## U2AF1 (U2 small nuclear RNA auxiliary factor 1) in Canis lupus [A0A8C0NWX8]

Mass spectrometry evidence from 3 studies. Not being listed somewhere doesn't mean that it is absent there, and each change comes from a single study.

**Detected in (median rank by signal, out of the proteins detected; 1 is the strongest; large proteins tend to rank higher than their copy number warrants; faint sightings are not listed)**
endothelial colony-forming cells; no. 1200 of 7200 (1 study)
mammary tumor; no. 790 of 2000 (1 study)

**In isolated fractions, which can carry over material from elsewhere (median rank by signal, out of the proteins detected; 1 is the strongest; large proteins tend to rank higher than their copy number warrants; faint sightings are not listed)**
dog uterine stromal cells, extracellular vesicles; no. 190 of 2200 (1 study)